Gallus gallus HCCS Holocytochrome c-type synthase

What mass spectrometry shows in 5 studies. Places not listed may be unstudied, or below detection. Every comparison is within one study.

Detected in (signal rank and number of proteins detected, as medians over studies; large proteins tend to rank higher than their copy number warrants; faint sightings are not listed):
* midbrain; rank 1700 of 5800 (1 study)
* chondrogenic micromass culture; rank 2500 of 5900 (1 study)
* brain; rank 2900 of 6300 (1 study)
* DT40 cells; rank 2800 of 6100 (1 study)
* bursa of Fabricius (Gallus gallus with Reticuloendotheliosis virus); rank 2900 of 5600 (1 study)